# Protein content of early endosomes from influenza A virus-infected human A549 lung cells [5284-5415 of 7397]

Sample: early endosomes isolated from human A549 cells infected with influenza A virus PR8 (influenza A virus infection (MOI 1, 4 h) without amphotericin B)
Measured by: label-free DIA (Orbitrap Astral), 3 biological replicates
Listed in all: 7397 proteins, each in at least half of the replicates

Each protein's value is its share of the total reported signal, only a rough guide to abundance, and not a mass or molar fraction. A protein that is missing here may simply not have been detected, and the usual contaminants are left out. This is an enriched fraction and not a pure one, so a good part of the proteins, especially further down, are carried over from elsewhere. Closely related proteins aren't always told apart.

{"Rank": 5284, "Symbol": "LMTK3", "Name": "Serine/threonine-protein kinase LMTK3", "Share (ppm)": 9.6, "Seen in": "3/3", "Usual location": "membrane and cell projection"}
{"Rank": 5285, "Symbol": "CENPF", "Name": "Centromere protein F", "Share (ppm)": 9.6, "Seen in": "3/3", "Usual location": "cytoplasm and perinuclear region"}
{"Rank": 5286, "Symbol": "SEC13", "Name": "Protein SEC13 homolog", "Share (ppm)": 9.6, "Seen in": "3/3", "Usual location": "cytoplasmic vesicle and copii-coated vesicle membrane"}
{"Rank": 5287, "Symbol": "IVL", "Name": "Involucrin", "Share (ppm)": 9.6, "Seen in": "3/3", "Usual location": "cytoplasm"}
{"Rank": 5288, "Symbol": "PITRM1", "Name": "Presequence protease, mitochondrial", "Share (ppm)": 9.6, "Seen in": "3/3", "Usual location": "mitochondrion"}
{"Rank": 5289, "Symbol": "TDRKH", "Name": "Tudor and KH domain-containing protein", "Share (ppm)": 9.6, "Seen in": "3/3", "Usual location": "cytoplasm and mitochondrion"}
{"Rank": 5290, "Symbol": "CC2D1B", "Name": "Coiled-coil and C2 domain-containing protein 1B", "Share (ppm)": 9.6, "Seen in": "3/3", "Usual location": "nucleus"}
{"Rank": 5291, "Symbol": "EIF2B1", "Name": "Translation initiation factor eIF2B subunit alpha", "Share (ppm)": 9.6, "Seen in": "3/3", "Usual location": "cytoplasm and cytosol"}
{"Rank": 5292, "Symbol": "KIF3C", "Name": "Kinesin-like protein KIF3C", "Share (ppm)": 9.6, "Seen in": "3/3", "Usual location": "cytoplasm and cytoskeleton"}
{"Rank": 5293, "Symbol": "TNK2", "Name": "Activated CDC42 kinase 1", "Share (ppm)": 9.6, "Seen in": "3/3", "Usual location": "cell membrane and nucleus"}
{"Rank": 5294, "Symbol": "GTF2F2", "Name": "General transcription factor IIF subunit 2", "Share (ppm)": 9.6, "Seen in": "3/3", "Usual location": "nucleus"}
{"Rank": 5295, "Symbol": "PSENEN", "Name": "Gamma-secretase subunit PEN-2", "Share (ppm)": 9.6, "Seen in": "3/3", "Usual location": "endoplasmic reticulum and Golgi"}
{"Rank": 5296, "Symbol": "MPHOSPH10", "Name": "U3 small nucleolar ribonucleoprotein protein MPP10", "Share (ppm)": 9.6, "Seen in": "3/3", "Usual location": "nucleus and nucleolus"}
{"Rank": 5297, "Symbol": "BSDC1", "Name": "BSD domain-containing protein 1", "Share (ppm)": 9.6, "Seen in": "3/3", "Usual location": ""}
{"Rank": 5298, "Symbol": "CHST13", "Name": "Carbohydrate sulfotransferase 13", "Share (ppm)": 9.5, "Seen in": "3/3", "Usual location": "Golgi"}
{"Rank": 5299, "Symbol": "TUBGCP4", "Name": "Gamma-tubulin complex component 4", "Share (ppm)": 9.5, "Seen in": "3/3", "Usual location": "cytoplasm and cytoskeleton"}
{"Rank": 5300, "Symbol": "UTP6", "Name": "U3 small nucleolar RNA-associated protein 6 homolog", "Share (ppm)": 9.5, "Seen in": "3/3", "Usual location": "nucleus and nucleolus"}
{"Rank": 5301, "Symbol": "SMG1", "Name": "Serine/threonine-protein kinase SMG1", "Share (ppm)": 9.5, "Seen in": "3/3", "Usual location": "nucleus and cytoplasm"}
{"Rank": 5302, "Symbol": "HPF1", "Name": "Histone PARylation factor 1", "Share (ppm)": 9.5, "Seen in": "3/3", "Usual location": "chromosome and nucleus"}
{"Rank": 5303, "Symbol": "MPO", "Name": "Myeloperoxidase", "Share (ppm)": 9.5, "Seen in": "3/3", "Usual location": "lysosome"}
{"Rank": 5304, "Symbol": "SLC35A4", "Name": "SLC35A4 upstream open reading frame protein", "Share (ppm)": 9.5, "Seen in": "3/3", "Usual location": "mitochondrion"}
{"Rank": 5305, "Symbol": "GNL1", "Name": "Guanine nucleotide-binding protein-like 1", "Share (ppm)": 9.5, "Seen in": "3/3", "Usual location": ""}
{"Rank": 5306, "Symbol": "MGLL", "Name": "Monoglyceride lipase", "Share (ppm)": 9.5, "Seen in": "3/3", "Usual location": "cytoplasm and cytosol"}
{"Rank": 5307, "Symbol": "LRWD1", "Name": "Leucine-rich repeat and WD repeat-containing protein 1", "Share (ppm)": 9.5, "Seen in": "3/3", "Usual location": "nucleus and chromosome"}
{"Rank": 5308, "Symbol": "ACBD4", "Name": "Acyl-CoA binding domain containing 4 isoform 3", "Share (ppm)": 9.5, "Seen in": "3/3", "Usual location": ""}
{"Rank": 5309, "Symbol": "PUM1", "Name": "Pumilio homolog 1", "Share (ppm)": 9.5, "Seen in": "3/3", "Usual location": "cytoplasm and p-body"}
{"Rank": 5310, "Symbol": "PLCG1", "Name": "1-phosphatidylinositol 4,5-bisphosphate phosphodiesterase gamma-1", "Share (ppm)": 9.5, "Seen in": "3/3", "Usual location": "cell projection and lamellipodium"}
{"Rank": 5311, "Symbol": "JMJD8", "Name": "JmjC domain-containing protein 8", "Share (ppm)": 9.5, "Seen in": "3/3", "Usual location": "endoplasmic reticulum and cytoplasm"}
{"Rank": 5312, "Symbol": "RPH3AL", "Name": "Rab effector Noc2", "Share (ppm)": 9.5, "Seen in": "3/3", "Usual location": "cytoplasm and cytoplasmic vesicle"}
{"Rank": 5313, "Symbol": "USP22", "Name": "Ubiquitin carboxyl-terminal hydrolase 22", "Share (ppm)": 9.5, "Seen in": "3/3", "Usual location": "nucleus and cytoplasm"}
{"Rank": 5314, "Symbol": "BOK", "Name": "Bcl-2-related ovarian killer protein", "Share (ppm)": 9.5, "Seen in": "3/3", "Usual location": "mitochondrion and endoplasmic reticulum"}
{"Rank": 5315, "Symbol": "MRPL2", "Name": "Large ribosomal subunit protein uL2m", "Share (ppm)": 9.5, "Seen in": "3/3", "Usual location": "mitochondrion"}
{"Rank": 5316, "Symbol": "DISP1", "Name": "Protein dispatched homolog 1", "Share (ppm)": 9.4, "Seen in": "3/3", "Usual location": "membrane"}
{"Rank": 5317, "Symbol": "TMC5", "Name": "Transmembrane channel-like protein 5", "Share (ppm)": 9.4, "Seen in": "3/3", "Usual location": "membrane"}
{"Rank": 5318, "Symbol": "SYT7", "Name": "Synaptotagmin-7", "Share (ppm)": 9.4, "Seen in": "3/3", "Usual location": "cell membrane and presynaptic cell membrane"}
{"Rank": 5319, "Symbol": "DGKE", "Name": "Diacylglycerol kinase epsilon", "Share (ppm)": 9.4, "Seen in": "3/3", "Usual location": "membrane and cytoplasm"}
{"Rank": 5320, "Symbol": "BCAR3", "Name": "Breast cancer anti-estrogen resistance protein 3", "Share (ppm)": 9.4, "Seen in": "3/3", "Usual location": "cytoplasm and cell junction"}
{"Rank": 5321, "Symbol": "ZNF512", "Name": "Zinc finger protein 512", "Share (ppm)": 9.4, "Seen in": "3/3", "Usual location": "nucleus"}
{"Rank": 5322, "Symbol": "DLGAP5", "Name": "Disks large-associated protein 5", "Share (ppm)": 9.4, "Seen in": "3/3", "Usual location": "nucleus and cytoplasm"}
{"Rank": 5323, "Symbol": "TRMT1L", "Name": "tRNA (guanine(27)-N(2))-dimethyltransferase", "Share (ppm)": 9.4, "Seen in": "3/3", "Usual location": "nucleus and nucleolus"}
{"Rank": 5324, "Symbol": "CBY1", "Name": "Protein chibby homolog 1", "Share (ppm)": 9.4, "Seen in": "3/3", "Usual location": "nucleus and cytoplasm"}
{"Rank": 5325, "Symbol": "SAPCD2", "Name": "Suppressor APC domain-containing protein 2", "Share (ppm)": 9.4, "Seen in": "3/3", "Usual location": "cytoplasm and nucleus"}
{"Rank": 5326, "Symbol": "LEMD3", "Name": "Inner nuclear membrane protein Man1", "Share (ppm)": 9.3, "Seen in": "3/3", "Usual location": "nucleus"}
{"Rank": 5327, "Symbol": "BTBD2", "Name": "BTB/POZ domain-containing protein 2", "Share (ppm)": 9.3, "Seen in": "3/3", "Usual location": "cytoplasm"}
{"Rank": 5328, "Symbol": "MTHFD1L", "Name": "Monofunctional C1-tetrahydrofolate synthase, mitochondrial", "Share (ppm)": 9.3, "Seen in": "3/3", "Usual location": "mitochondrion"}
{"Rank": 5329, "Symbol": "TPRN", "Name": "Taperin", "Share (ppm)": 9.3, "Seen in": "3/3", "Usual location": "cell projection and stereocilium"}
{"Rank": 5330, "Symbol": "SLC30A4", "Name": "Probable proton-coupled zinc antiporter SLC30A4", "Share (ppm)": 9.3, "Seen in": "3/3", "Usual location": "endosome membrane and late endosome membrane"}
{"Rank": 5331, "Symbol": "TRAM2", "Name": "Translocating chain-associated membrane protein 2", "Share (ppm)": 9.3, "Seen in": "3/3", "Usual location": "membrane"}
{"Rank": 5332, "Symbol": "DHFR", "Name": "Dihydrofolate reductase", "Share (ppm)": 9.3, "Seen in": "3/3", "Usual location": "mitochondrion and cytoplasm"}
{"Rank": 5333, "Symbol": "ARFGAP2", "Name": "ADP-ribosylation factor GTPase-activating protein 2", "Share (ppm)": 9.3, "Seen in": "3/3", "Usual location": "cytoplasm and Golgi"}
{"Rank": 5334, "Symbol": "TRIM13", "Name": "E3 ubiquitin-protein ligase TRIM13", "Share (ppm)": 9.3, "Seen in": "3/3", "Usual location": "endoplasmic reticulum"}
{"Rank": 5335, "Symbol": "METTL5", "Name": "rRNA N(6)-adenosine-methyltransferase METTL5", "Share (ppm)": 9.3, "Seen in": "3/3", "Usual location": "nucleus and presynapse"}
{"Rank": 5336, "Symbol": "SNX19", "Name": "Sorting nexin-19", "Share (ppm)": 9.3, "Seen in": "3/3", "Usual location": "early endosome membrane and cytoplasmic vesicle membrane"}
{"Rank": 5337, "Symbol": "SF3B5", "Name": "Splicing factor 3B subunit 5", "Share (ppm)": 9.3, "Seen in": "3/3", "Usual location": "nucleus"}
{"Rank": 5338, "Symbol": "CAMSAP2", "Name": "Calmodulin-regulated spectrin-associated protein 2", "Share (ppm)": 9.3, "Seen in": "3/3", "Usual location": "cytoplasm and cytoskeleton"}
{"Rank": 5339, "Symbol": "NAA20", "Name": "N-alpha-acetyltransferase 20", "Share (ppm)": 9.3, "Seen in": "3/3", "Usual location": "cytoplasm and nucleus"}
{"Rank": 5340, "Symbol": "PTPN6", "Name": "Tyrosine-protein phosphatase non-receptor type 6", "Share (ppm)": 9.3, "Seen in": "3/3", "Usual location": "cytoplasm and nucleus"}
{"Rank": 5341, "Symbol": "LURAP1L", "Name": "Leucine rich adaptor protein 1-like", "Share (ppm)": 9.3, "Seen in": "3/3", "Usual location": ""}
{"Rank": 5342, "Symbol": "KIF2C", "Name": "Kinesin-like protein KIF2C", "Share (ppm)": 9.3, "Seen in": "3/3", "Usual location": "cytoplasm and cytoskeleton"}
{"Rank": 5343, "Symbol": "HBS1L", "Name": "HBS1-like protein", "Share (ppm)": 9.3, "Seen in": "3/3", "Usual location": "cytoplasm"}
{"Rank": 5344, "Symbol": "TMEM53", "Name": "Transmembrane protein 53", "Share (ppm)": 9.3, "Seen in": "3/3", "Usual location": "nucleus"}
{"Rank": 5345, "Symbol": "STRIP1", "Name": "Striatin-interacting protein 1", "Share (ppm)": 9.3, "Seen in": "3/3", "Usual location": "cytoplasm"}
{"Rank": 5346, "Symbol": "NDUFA7", "Name": "NADH dehydrogenase [ubiquinone] 1 alpha subcomplex subunit 7", "Share (ppm)": 9.3, "Seen in": "3/3", "Usual location": "mitochondrion"}
{"Rank": 5347, "Symbol": "HLA-F", "Name": "HLA class I histocompatibility antigen, alpha chain F", "Share (ppm)": 9.2, "Seen in": "3/3", "Usual location": "cell membrane and early endosome membrane"}
{"Rank": 5348, "Symbol": "GRK2", "Name": "Beta-adrenergic receptor kinase 1", "Share (ppm)": 9.2, "Seen in": "3/3", "Usual location": "cytoplasm and cell membrane"}
{"Rank": 5349, "Symbol": "NPTX1", "Name": "Neuronal pentraxin-1", "Share (ppm)": 9.2, "Seen in": "3/3", "Usual location": "secreted and cytoplasmic vesicle"}
{"Rank": 5350, "Symbol": "CTBP1", "Name": "C-terminal-binding protein 1", "Share (ppm)": 9.2, "Seen in": "3/3", "Usual location": "cytoplasm and nucleus"}
{"Rank": 5351, "Symbol": "TENT4A", "Name": "Terminal nucleotidyltransferase 4A", "Share (ppm)": 9.2, "Seen in": "3/3", "Usual location": "cytoplasm and nucleus"}
{"Rank": 5352, "Symbol": "LSM1", "Name": "U6 snRNA-associated Sm-like protein LSm1", "Share (ppm)": 9.2, "Seen in": "3/3", "Usual location": "cytoplasm and p-body"}
{"Rank": 5353, "Symbol": "SLC66A2", "Name": "Solute carrier family 66 member 2", "Share (ppm)": 9.2, "Seen in": "3/3", "Usual location": "membrane"}
{"Rank": 5354, "Symbol": "LENG1", "Name": "Leukocyte receptor cluster member 1", "Share (ppm)": 9.2, "Seen in": "3/3", "Usual location": ""}
{"Rank": 5355, "Symbol": "SRFBP1", "Name": "Serum response factor-binding protein 1", "Share (ppm)": 9.2, "Seen in": "3/3", "Usual location": "cytoplasm and perinuclear region"}
{"Rank": 5356, "Symbol": "SMARCA2", "Name": "SWI/SNF-related matrix-associated actin-dependent regulator of chromatin subfamily A member 2", "Share (ppm)": 9.2, "Seen in": "3/3", "Usual location": "nucleus"}
{"Rank": 5357, "Symbol": "KDM2A", "Name": "Lysine-specific demethylase 2A", "Share (ppm)": 9.2, "Seen in": "3/3", "Usual location": "nucleus and nucleoplasm"}
{"Rank": 5358, "Symbol": "MCMBP", "Name": "Mini-chromosome maintenance complex-binding protein", "Share (ppm)": 9.2, "Seen in": "3/3", "Usual location": "nucleus"}
{"Rank": 5359, "Symbol": "RBMS2", "Name": "RNA-binding motif, single-stranded-interacting protein 2", "Share (ppm)": 9.2, "Seen in": "3/3", "Usual location": "nucleus"}
{"Rank": 5360, "Symbol": "TANK", "Name": "TRAF family member-associated NF-kappa-B activator", "Share (ppm)": 9.2, "Seen in": "3/3", "Usual location": "cytoplasm"}
{"Rank": 5361, "Symbol": "PTPRD", "Name": "Receptor-type tyrosine-protein phosphatase delta", "Share (ppm)": 9.2, "Seen in": "3/3", "Usual location": "membrane"}
{"Rank": 5362, "Symbol": "FAM241A", "Name": "Uncharacterized protein FAM241A", "Share (ppm)": 9.2, "Seen in": "3/3", "Usual location": "membrane"}
{"Rank": 5363, "Symbol": "DCAF8", "Name": "DDB1- and CUL4-associated factor 8", "Share (ppm)": 9.2, "Seen in": "3/3", "Usual location": "nucleus and cytoplasm"}
{"Rank": 5364, "Symbol": "SYNJ1", "Name": "Synaptojanin-1", "Share (ppm)": 9.2, "Seen in": "3/3", "Usual location": "cytoplasm and perinuclear region"}
{"Rank": 5365, "Symbol": "IP6K2", "Name": "Kinase", "Share (ppm)": 9.2, "Seen in": "3/3", "Usual location": ""}
{"Rank": 5366, "Symbol": "HPS5", "Name": "BLOC-2 complex member HPS5", "Share (ppm)": 9.2, "Seen in": "3/3", "Usual location": "cytoplasm and cytosol"}
{"Rank": 5367, "Symbol": "OCC1", "Name": "Overexpressed in colon carcinoma 1 protein", "Share (ppm)": 9.2, "Seen in": "3/3", "Usual location": ""}
{"Rank": 5368, "Symbol": "PLEKHF1", "Name": "Pleckstrin homology domain-containing family F member 1", "Share (ppm)": 9.2, "Seen in": "3/3", "Usual location": "nucleus and cytoplasm"}
{"Rank": 5369, "Symbol": "ABHD4", "Name": "(Lyso)-N-acylphosphatidylethanolamine lipase", "Share (ppm)": 9.2, "Seen in": "3/3", "Usual location": ""}
{"Rank": 5370, "Symbol": "NCALD", "Name": "Neurocalcin-delta", "Share (ppm)": 9.2, "Seen in": "3/3", "Usual location": ""}
{"Rank": 5371, "Symbol": "LMBR1", "Name": "Limb region 1 protein homolog", "Share (ppm)": 9.2, "Seen in": "3/3", "Usual location": "membrane"}
{"Rank": 5372, "Symbol": "GRAMD1C", "Name": "Protein Aster-C", "Share (ppm)": 9.1, "Seen in": "3/3", "Usual location": "endoplasmic reticulum and cell membrane"}
{"Rank": 5373, "Symbol": "ADH7", "Name": "All-trans-retinol dehydrogenase [NAD(+)] ADH7", "Share (ppm)": 9.1, "Seen in": "3/3", "Usual location": "cytoplasm"}
{"Rank": 5374, "Symbol": "LRRC41", "Name": "Leucine-rich repeat-containing protein 41", "Share (ppm)": 9.1, "Seen in": "3/3", "Usual location": ""}
{"Rank": 5375, "Symbol": "CUL7", "Name": "Cullin-7", "Share (ppm)": 9.1, "Seen in": "3/3", "Usual location": "cytoplasm and cytoskeleton"}
{"Rank": 5376, "Symbol": "NQO2", "Name": "Ribosyldihydronicotinamide dehydrogenase [quinone]", "Share (ppm)": 9.1, "Seen in": "3/3", "Usual location": "cytoplasm"}
{"Rank": 5377, "Symbol": "MRPL13", "Name": "Large ribosomal subunit protein uL13m", "Share (ppm)": 9.1, "Seen in": "3/3", "Usual location": "mitochondrion"}
{"Rank": 5378, "Symbol": "THOC7", "Name": "THO complex subunit 7", "Share (ppm)": 9.1, "Seen in": "3/3", "Usual location": "cytoplasm and nucleus"}
{"Rank": 5379, "Symbol": "RPS6KB1", "Name": "Ribosomal protein S6 kinase beta-1", "Share (ppm)": 9.1, "Seen in": "3/3", "Usual location": "synapse and synaptosome"}
{"Rank": 5380, "Symbol": "ATP2A3", "Name": "Sarcoplasmic/endoplasmic reticulum calcium ATPase 3", "Share (ppm)": 9.1, "Seen in": "3/3", "Usual location": "nucleus and endoplasmic reticulum"}
{"Rank": 5381, "Symbol": "ANKZF1", "Name": "tRNA endonuclease ANKZF1", "Share (ppm)": 9.1, "Seen in": "3/3", "Usual location": "cytoplasm"}
{"Rank": 5382, "Symbol": "ENDOG", "Name": "Endonuclease G, mitochondrial", "Share (ppm)": 9.1, "Seen in": "3/3", "Usual location": "mitochondrion"}
{"Rank": 5383, "Symbol": "CSGALNACT2", "Name": "Chondroitin sulfate N-acetylgalactosaminyltransferase 2", "Share (ppm)": 9.1, "Seen in": "3/3", "Usual location": "Golgi"}
{"Rank": 5384, "Symbol": "ARSK", "Name": "Arylsulfatase K", "Share (ppm)": 9.1, "Seen in": "3/3", "Usual location": "secreted and lysosome"}
{"Rank": 5385, "Symbol": "VPS50", "Name": "Syndetin", "Share (ppm)": 9.1, "Seen in": "3/3", "Usual location": "recycling endosome and membrane"}
{"Rank": 5386, "Symbol": "RPP38", "Name": "Ribonuclease P protein subunit p38", "Share (ppm)": 9.1, "Seen in": "3/3", "Usual location": "nucleus and nucleolus"}
{"Rank": 5387, "Symbol": "SLIT2", "Name": "Slit homolog 2 protein", "Share (ppm)": 9.1, "Seen in": "3/3", "Usual location": "secreted"}
{"Rank": 5388, "Symbol": "ATL1", "Name": "Atlastin-1", "Share (ppm)": 9.1, "Seen in": "3/3", "Usual location": "endoplasmic reticulum and Golgi"}
{"Rank": 5389, "Symbol": "WTAP", "Name": "Pre-mRNA-splicing regulator WTAP", "Share (ppm)": 9.1, "Seen in": "3/3", "Usual location": "nucleus and nucleoplasm"}
{"Rank": 5390, "Symbol": "HAUS4", "Name": "HAUS augmin-like complex subunit 4", "Share (ppm)": 9.1, "Seen in": "3/3", "Usual location": "cytoplasm and cytoskeleton"}
{"Rank": 5391, "Symbol": "BANF1", "Name": "Barrier-to-autointegration factor", "Share (ppm)": 9, "Seen in": "3/3", "Usual location": "nucleus and chromosome"}
{"Rank": 5392, "Symbol": "EIF2B3", "Name": "Translation initiation factor eIF2B subunit gamma", "Share (ppm)": 9, "Seen in": "3/3", "Usual location": "cytoplasm and cytosol"}
{"Rank": 5393, "Symbol": "ANKRD17", "Name": "Ankyrin repeat domain-containing protein 17", "Share (ppm)": 9, "Seen in": "3/3", "Usual location": "cytoplasm and nucleus"}
{"Rank": 5394, "Symbol": "TRIM34", "Name": "E3 ubiquitin-protein ligase TRIM34", "Share (ppm)": 9, "Seen in": "3/3", "Usual location": "cytoplasm and mitochondrion"}
{"Rank": 5395, "Symbol": "RAB38", "Name": "Ras-related protein Rab-38", "Share (ppm)": 9, "Seen in": "3/3", "Usual location": "cell membrane and melanosome"}
{"Rank": 5396, "Symbol": "NAA16", "Name": "N-alpha-acetyltransferase 16, NatA auxiliary subunit", "Share (ppm)": 9, "Seen in": "3/3", "Usual location": ""}
{"Rank": 5397, "Symbol": "SPOUT1", "Name": "28S rRNA (uridine-N(3))-methyltransferase", "Share (ppm)": 9, "Seen in": "3/3", "Usual location": "cytoplasm and cytoskeleton"}
{"Rank": 5398, "Symbol": "THOC1", "Name": "THO complex subunit 1", "Share (ppm)": 9, "Seen in": "3/3", "Usual location": "nucleus and nucleoplasm"}
{"Rank": 5399, "Symbol": "APIP", "Name": "Methylthioribulose-1-phosphate dehydratase", "Share (ppm)": 9, "Seen in": "3/3", "Usual location": "cytoplasm"}
{"Rank": 5400, "Symbol": "GPATCH1", "Name": "G patch domain-containing protein 1", "Share (ppm)": 9, "Seen in": "3/3", "Usual location": ""}
{"Rank": 5401, "Symbol": "ZBTB8OS", "Name": "Protein archease", "Share (ppm)": 9, "Seen in": "2/3", "Usual location": ""}
{"Rank": 5402, "Symbol": "PANK2", "Name": "Pantothenate kinase 2, mitochondrial", "Share (ppm)": 9, "Seen in": "3/3", "Usual location": "mitochondrion and nucleus"}
{"Rank": 5403, "Symbol": "IKBKG", "Name": "NF-kappa-B essential modulator", "Share (ppm)": 9, "Seen in": "3/3", "Usual location": "cytoplasm and nucleus"}
{"Rank": 5404, "Symbol": "LRMDA", "Name": "Leucine-rich melanocyte differentiation-associated protein", "Share (ppm)": 9, "Seen in": "3/3", "Usual location": ""}
{"Rank": 5405, "Symbol": "UBAP1", "Name": "Ubiquitin-associated protein 1", "Share (ppm)": 9, "Seen in": "3/3", "Usual location": "cytoplasm and cytosol"}
{"Rank": 5406, "Symbol": "MORF4L2", "Name": "Mortality factor 4-like protein 2", "Share (ppm)": 9, "Seen in": "3/3", "Usual location": "nucleus"}
{"Rank": 5407, "Symbol": "PPP1R10", "Name": "Serine/threonine-protein phosphatase 1 regulatory subunit 10", "Share (ppm)": 9, "Seen in": "3/3", "Usual location": "nucleus and chromosome"}
{"Rank": 5408, "Symbol": "ZNF593", "Name": "Zinc finger protein 593", "Share (ppm)": 9, "Seen in": "3/3", "Usual location": "nucleus and nucleolus"}
{"Rank": 5409, "Symbol": "CARS2", "Name": "Probable cysteine--tRNA ligase, mitochondrial", "Share (ppm)": 9, "Seen in": "3/3", "Usual location": "mitochondrion"}
{"Rank": 5410, "Symbol": "MTFR1", "Name": "Mitochondrial fission regulator 1", "Share (ppm)": 9, "Seen in": "3/3", "Usual location": "mitochondrion"}
{"Rank": 5411, "Symbol": "PCF11", "Name": "Pre-mRNA cleavage complex 2 protein Pcf11", "Share (ppm)": 9, "Seen in": "3/3", "Usual location": "nucleus"}
{"Rank": 5412, "Symbol": "SCO1", "Name": "Protein SCO1 homolog, mitochondrial", "Share (ppm)": 8.9, "Seen in": "3/3", "Usual location": "mitochondrion"}
{"Rank": 5413, "Symbol": "PICK1", "Name": "PRKCA-binding protein", "Share (ppm)": 8.9, "Seen in": "3/3", "Usual location": "cytoplasm and perinuclear region"}
{"Rank": 5414, "Symbol": "ICA1", "Name": "Islet cell autoantigen 1", "Share (ppm)": 8.9, "Seen in": "3/3", "Usual location": "cytoplasm and cytosol"}
{"Rank": 5415, "Symbol": "MRPS7", "Name": "Small ribosomal subunit protein uS7m", "Share (ppm)": 8.9, "Seen in": "3/3", "Usual location": "mitochondrion"}